## Ribosome-interacting GTPase 1 (RBG1), Saccharomyces cerevisiae

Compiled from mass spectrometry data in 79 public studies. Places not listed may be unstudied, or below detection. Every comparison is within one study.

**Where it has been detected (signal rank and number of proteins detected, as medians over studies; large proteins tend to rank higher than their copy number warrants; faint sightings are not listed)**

cultured cells  #830 of 3200 (72 studies, middle half 630 to 1200)

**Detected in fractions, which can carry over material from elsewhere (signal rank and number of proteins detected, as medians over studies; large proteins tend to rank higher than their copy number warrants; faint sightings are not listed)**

cultured cells, 78,000 g pellet  #120 of 2800 (1 study)
cultured cells, 24,000 g pellet  #140 of 3400 (1 study)
cultured cells, 12,000 g pellet  #170 of 3600 (1 study)
cultured cells, polysome fraction F3  #120 of 840 (1 study)
cultured cells, 1,000 g pellet  #250 of 3900 (1 study)
cultured cells, heavy polysome fraction F5  #110 of 680 (1 study)
cultured cells, polysome fraction F2 (disomes)  #120 of 920 (1 study)
cultured cells, polysome fraction F4  #120 of 810 (1 study)
cultured cells, 6,000 g pellet  #290 of 4000 (1 study)
cultured cells, 3,000 g pellet  #310 of 3900 (1 study)
cultured cells, ribosomes  #230 of 1900 (1 study)
cultured cells, cytosol  #280 of 2600 (1 study)
cultured cells, monosome fraction F1  #180 of 1000 (1 study)
cultured cells, insoluble fraction  #310 of 3000 (2 studies, 130 to 490)
cultured cells, soluble fraction  #310 of 2700 (3 studies, 190 to 620)
cultured cells, crude membranes  #440 of 3500 (1 study)
cultured cells, chromatin  #800 of 4300 (2 studies, 510 to 1100)
cultured cells, mitochondria  #940 of 3500 (2 studies, 680 to 1200)

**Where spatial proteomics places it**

cytosol  yeast cells

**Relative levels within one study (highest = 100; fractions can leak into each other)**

fractions of cultured cells: crude membranes 100, whole 40, carbonate-washed membranes 32, ER membranes, Rtn1 immunoisolation 25
fractions of cultured cells: 78,000 g pellet 100, 24,000 g pellet 63, 12,000 g pellet 41, 1,000 g pellet 40, down to 6,000 g pellet 27

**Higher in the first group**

2 h recovery vs YPE growth, wild type — Saccharomyces cerevisiae cells — 2x (n=3)
spe1 deletion vs wild type, both under 6 h nitrogen starvation — Saccharomyces cerevisiae BY4741 yeast cells — 1.8x (n=4)
oleate vs glucose as carbon source — whole cells of Saccharomyces cerevisiae strain BY4741 — 1.6x (n=4)
37 °C vs 23 °C in wild type — mitochondria isolated from Saccharomyces cerevisiae YPH499 cells — 2.6x (n=4)

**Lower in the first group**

tunicamycin (4 h) vs untreated — wild-type Saccharomyces cerevisiae cells grown in SCD medium — 2.2x (n=4)
tunicamycin (4 h) vs untreated, in rpn4 deletion cells — wild-type Saccharomyces cerevisiae cells grown in SCD medium — 2x (n=4)
46 °C for 10 min vs 25 °C — soluble fraction of Saccharomyces cerevisiae cultures — 2.4x (n=3)
46 °C for 30 min vs 25 °C — soluble fraction of Saccharomyces cerevisiae cultures — 3.8x (n=3)
ethanol vs glucose as carbon source, wild type — Saccharomyces cerevisiae cells — 2.5x (n=4)

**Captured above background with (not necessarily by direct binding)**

Dhh1-TAP pull-down vs total extract — TAP-tag purifications from Saccharomyces cerevisiae cells vs total protein extract of Saccharomyces cerevisiae cells — 3.9x (n=3)
Lsm1-TAP pull-down vs total extract — TAP-tag purifications from Saccharomyces cerevisiae cells vs total protein extract of Saccharomyces cerevisiae cells — 2.7x (n=3)
Pab1-TAP pull-down vs total extract — TAP-tag purifications from Saccharomyces cerevisiae cells vs total protein extract of Saccharomyces cerevisiae cells — 5.9x (n=3)
Pat1-TAP pull-down vs total extract — TAP-tag purifications from Saccharomyces cerevisiae cells vs total protein extract of Saccharomyces cerevisiae cells — 8x (n=3)
eIF2A-TAP pull-down vs total lysate input — Saccharomyces cerevisiae eIF2A-TAP strain with catalytic-dead Xrn1 (D206A), grown in YPGlu medium — 4.8x (n=6)

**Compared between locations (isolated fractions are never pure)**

Elo3-isolated ER membranes vs whole cell lysate — Saccharomyces cerevisiae cells expressing Elo3 bait grown in SCD complete medium — 1.6x lower (n=3)
Rtn1-isolated ER membranes vs whole cell lysate — Saccharomyces cerevisiae cells expressing Rtn1 bait grown in SCD complete medium — 2x lower (n=3)